Bacteroides thetaiotaomicron BT_3727 – Exo-alpha-sialidase [Q8A1D9]

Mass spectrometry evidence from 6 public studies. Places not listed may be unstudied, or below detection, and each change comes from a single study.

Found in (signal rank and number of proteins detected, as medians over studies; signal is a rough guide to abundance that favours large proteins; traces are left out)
• cultured cells (Bacteroides thetaiotaomicron with Agathobacter rectalis) — no. 370 of 2000 (1 study)
• cultured cells — no. 610 of 1900 (4 studies, 380 to 980)

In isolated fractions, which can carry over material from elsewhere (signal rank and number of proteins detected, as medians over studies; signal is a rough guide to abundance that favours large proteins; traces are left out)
• cultured cells, outer membrane vesicles — no. 37 of 760 (1 study)
• cultured cells, membranes — no. 120 of 3200 (1 study)